LTP4 – Non-specific lipid-transfer protein 4, Arabidopsis thaliana

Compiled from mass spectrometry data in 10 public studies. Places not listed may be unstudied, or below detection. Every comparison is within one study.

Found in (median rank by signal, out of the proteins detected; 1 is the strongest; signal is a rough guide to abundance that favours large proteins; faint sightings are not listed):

- dry seed  rank 420 of 2800 (1 study)
- leaf epidermis  rank 1700 of 3700 (1 study)
- seed  rank 2600 of 7800 (1 study)

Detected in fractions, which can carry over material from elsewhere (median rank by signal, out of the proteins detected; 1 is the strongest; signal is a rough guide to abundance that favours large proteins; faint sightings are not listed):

- leaf apoplast, apoplastic fluid (Arabidopsis thaliana with Albugo candida)  rank 110 of 2000 (1 study)
- leaf apoplast, apoplastic fluid  rank 130 of 1800 (1 study)
- leaf apoplast, apoplastic fluid (Arabidopsis thaliana with Albugo laibachii)  rank 180 of 2000 (1 study)
- rosette, apoplast  rank 210 of 780 (1 study)
- seed, monosomes  rank 990 of 6300 (1 study)
- seed, polysomes  rank 950 of 5300 (1 study)

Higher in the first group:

- dry seeds of Arabidopsis thaliana | YFP-AFP2 overexpression vs dwa1 dwa2 double mutant, both in dwa1 dwa2 background | 2.3× (n=3)
- rosette leaves of 7-week-old Arabidopsis thaliana Col-0 plants grown in short days | gnat7 knockout vs wild type | 2.7× (n=4)
- apoplastic cell wall-associated proteins extracted with CaCl2 from rosettes of Arabidopsis thaliana accession Col-0 | cold acclimation vs non-acclimated | 2.3× (n=4)
- seeds of Arabidopsis thaliana accession Cvi-0 vs seeds of Arabidopsis thaliana accession Col-0 | Cvi-0 vs Col-0, imbibed seeds, monosomal fraction | 2.6× (n=3)
- seedlings of Arabidopsis thaliana Col-0 | 150 mM NaCl for 2 days vs untreated, in Col-0 | quantified only in Col-0 salt (n=3)
- Arabidopsis thaliana plants | nitrogen starvation vs control with nitrogen, in atg7 knockout | quantified only in atg7 N starvation (n=4)

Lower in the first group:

- seeds of Arabidopsis thaliana accession Col-0 | imbibed (48 h) vs after-ripened seeds, monosomal fraction | 17× (n=3)
- seeds of Arabidopsis thaliana accession Cvi-0 | imbibed (48 h) vs after-ripened seeds, monosomal fraction | 29× (n=3)
- Arabidopsis thaliana plants | carbon starvation vs control with carbon, in atg7 knockout | 4.9× (n=4)

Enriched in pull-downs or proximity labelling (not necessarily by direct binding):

- anti-GFP pull-downs from three-week-old Arabidopsis thaliana plants | SWI3D-YFP pull-down vs YFP-only control | quantified only in SWI3D bait (n=3)